**TG 18:1_30:1**

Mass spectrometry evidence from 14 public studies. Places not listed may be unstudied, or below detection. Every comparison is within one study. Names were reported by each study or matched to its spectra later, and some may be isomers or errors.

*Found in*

* blood plasma (Homo sapiens): 4 studies
* blood serum (Bos taurus): 1 study
* melanoma xenograft tumor (Homo sapiens with Mus musculus): 1 study
* blood serum (Homo sapiens): 1 study
* adipose stem cells (Homo sapiens): 1 study
* umbilical cord blood plasma (Homo sapiens): 1 study
* MCF-7 cells (Homo sapiens): 1 study
* T-47D cells (Homo sapiens): 1 study
* A549 cells (Homo sapiens): 1 study
* bone marrow-derived macrophages (Mus musculus): 1 study
* blood plasma (Mus musculus): 1 study
* liver (Mus musculus): 1 study
* white adipose tissue (Myotis lucifugus): 1 study

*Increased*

* plasma of mice bearing A375 human melanoma xenografts | long-chain triglyceride ketogenic diet vs control diet | 3.1× (n=11)
* plasma of mice bearing A375 human melanoma xenografts | LCT-MCT ketogenic diet vs control diet | 2.5× (n=10)
* plasma of mice bearing WM3000 human melanoma xenografts | long-chain triglyceride ketogenic diet vs control diet | 5.9× (n=12)
* plasma of mice bearing WM3000 human melanoma xenografts | LCT-MCT ketogenic diet vs control diet | 5.8× (n=12); this study has 2 more such comparisons
* bone marrow-derived macrophages from male C57BL/6J mice | acetylated LDL preload vs untreated | 3.5× (n=4)
* bone marrow-derived macrophages from male C57BL/6J mice | TLR2 ligand (48 h) vs untreated | 4.9× (n=4)
* bone marrow-derived macrophages from male C57BL/6J mice | TLR3 ligand (48 h) vs untreated | 23× (n=4)
* bone marrow-derived macrophages from male C57BL/6J mice | TLR4 ligand (48 h) vs untreated | 73× (n=4); this study has 7 more such comparisons
* bone marrow-derived macrophages differentiated in culture from C57BL/6J mice | TLR2 ligand (24 h) vs untreated | 2.3× (n=4)
* bone marrow-derived macrophages differentiated in culture from C57BL/6J mice | TLR7 ligand (24 h) vs untreated | 2.3× (n=4)
* bone marrow-derived macrophages differentiated in culture from C57BL/6J mice | TLR9 ligand (24 h) vs untreated | 2.5× (n=4)
* bone marrow-derived macrophages differentiated in culture from C57BL/6J mice | TLR2 ligand (48 h) vs untreated | 8× (n=4); this study has 4 more such comparisons
* bone marrow-derived macrophages from C57BL/6J mice | TLR2 ligand (48 h) vs untreated | 7.6× (n=4)
* bone marrow-derived macrophages from C57BL/6J mice | TLR3 ligand (48 h) vs untreated | 37× (n=4)
* bone marrow-derived macrophages from C57BL/6J mice | TLR4 ligand (48 h) vs untreated | 25× (n=4)
* bone marrow-derived macrophages from C57BL/6J mice | TLR7 ligand (48 h) vs untreated | 38× (n=4); this study has 2 more such comparisons
* bone marrow-derived macrophages from C57BL/6J mice, wild-type | interferon-gamma vs untreated | 3.1× (n=4)
* bone marrow-derived macrophages from C57BL/6J mice, wild-type | TLR3 ligand vs untreated | 8.4× (n=4)
* bone marrow-derived macrophages from C57BL/6J mice, wild-type | TLR4 ligand vs untreated | 7.7× (n=4)
* bone marrow-derived macrophages from C57BL/6J mice, wild-type | TLR4 ligand plus interferon-gamma vs untreated | 28× (n=4); this study has 3 more such comparisons
* liver of adult male mice | chronic 10% CCl4 vs olive oil control | 1.7× (n=6)
* A375 human melanoma xenograft tumors in mice | LCT-MCT ketogenic diet vs control diet | 1.6× (n=10)

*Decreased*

* human MCF-7 breast cancer cells | giredestrant (14 days) vs DMSO | 1.5× (n=4)
* human T-47D breast cancer cells | giredestrant (1 nM, 7 days) vs DMSO | 1.9× (n=4)
* human T-47D breast cancer cells | palbociclib (200 nM, 7 days) vs DMSO | 1.7× (n=4)
* human T-47D breast cancer cells | giredestrant plus palbociclib (7 days) vs DMSO | 3.8× (n=4)